PA0937 (DUF2058 domain-containing protein) in Pseudomonas aeruginosa [Q9I521]

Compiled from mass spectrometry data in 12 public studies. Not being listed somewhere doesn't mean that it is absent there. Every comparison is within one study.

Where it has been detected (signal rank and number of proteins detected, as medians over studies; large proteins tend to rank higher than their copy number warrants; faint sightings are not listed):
cultured cells (Pseudomonas aeruginosa with Pseudomonas phage phiKZ) — rank 610 of 3000 (2 studies, 590 to 630)
cultured cells (Pseudomonas aeruginosa with Pseudomonas phage WCHPA-P1) — rank 710 of 3400 (1 study)
cultured cells — rank 710 of 2800 (9 studies, middle half 590 to 1100)
intracellular in epithelial cells (Pseudomonas aeruginosa with Homo sapiens) — rank 1200 of 4200 (1 study)

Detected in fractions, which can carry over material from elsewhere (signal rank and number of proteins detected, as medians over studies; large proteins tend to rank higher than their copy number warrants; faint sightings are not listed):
cultured cells, extracellular vesicles — rank 270 of 1800 (1 study)

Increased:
oxaborole-resistant mutant 11 vs wild type — Pseudomonas aeruginosa cultured in LB medium to early stationary phase — 1.5x (n=4)
10 µM D3 vs DMSO — Pseudomonas aeruginosa PAO1 cells — 2.2x (n=4)

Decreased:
hydrogen peroxide (2 h) vs untreated 2 h control — Pseudomonas aeruginosa clinical isolate LESB58 grown in cation-adjusted Mueller-Hinton broth — 1.6x (n=4)
carbenicillin (4 h) vs untreated 4 h control — Pseudomonas aeruginosa clinical isolate LESB58 grown in cation-adjusted Mueller-Hinton broth — 1.6x (n=4)